# FGA Fibrinogen alpha chain, Gallus gallus

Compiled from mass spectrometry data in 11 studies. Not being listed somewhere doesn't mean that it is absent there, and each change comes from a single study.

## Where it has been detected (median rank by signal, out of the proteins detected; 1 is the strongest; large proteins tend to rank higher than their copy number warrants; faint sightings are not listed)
blood plasma | rank 4 of 410 (2 studies, 3 to 5)
egg yolk | rank 62 of 110 (1 study)
bursa of Fabricius (Gallus gallus with Reticuloendotheliosis virus) | rank 470 of 5600 (1 study)
breast muscle | rank 300 of 1300 (1 study)
liver | rank 530 of 3300 (2 studies, 280 to 790)
skeletal muscle | rank 700 of 1000 (1 study)
brain | rank 3100 of 6300 (1 study)

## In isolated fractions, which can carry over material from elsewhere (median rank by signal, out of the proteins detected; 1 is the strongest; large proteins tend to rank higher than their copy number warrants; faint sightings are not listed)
egg yolk, extracellular vesicles | rank 54 of 490 (1 study)

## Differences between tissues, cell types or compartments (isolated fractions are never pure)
migrasomes (collagen) vs cell body [Gallus gallus embryo cells]: 1.5-fold higher (n=3)

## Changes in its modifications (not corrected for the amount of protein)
S303 phosphorylation (P14448): 4 h incubation at 37.8 °C vs diapause [chicken embryos (blastoderm)]: 1.8-fold lower (n=3)
S336 phosphorylation (P14448): 4 h incubation at 37.8 °C vs diapause [chicken embryos (blastoderm)]: 1.5-fold lower (n=3)
S390+S391 phosphorylation (P14448): diapause (cold storage at 16 °C for about a week) vs fresh [chicken embryos (blastoderm)]: 1.5-fold higher (n=3)
S390+S391 phosphorylation (P14448): 4 h incubation at 37.8 °C vs diapause [chicken embryos (blastoderm)]: 1.9-fold lower (n=3)
S445 phosphorylation (P14448): diapause (cold storage at 16 °C for about a week) vs fresh [chicken embryos (blastoderm)]: 1.7-fold higher (n=3)
S468 phosphorylation (P14448): diapause (cold storage at 16 °C for about a week) vs fresh [chicken embryos (blastoderm)]: 1.6-fold higher (n=3)